**BP2927 – Integral membrane protein in Bordetella pertussis**

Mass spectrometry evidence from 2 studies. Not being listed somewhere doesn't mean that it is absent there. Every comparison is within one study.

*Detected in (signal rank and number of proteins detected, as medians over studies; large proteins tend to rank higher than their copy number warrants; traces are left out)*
- cultured cells | no. 590 of 1700 (2 studies, 390 to 780)

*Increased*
- iron-depleted vs iron-replete medium, hfq mutant, in Bordetella pertussis Tohama I cultured in Steiner-Scholte medium: 1.6-fold (n=4)

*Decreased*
- 50 mM MgSO4 modulating conditions vs non-modulating conditions, in wild type, in Bordetella pertussis Tohama I cells grown in Stainer-Scholte medium: 4.1-fold (n=5)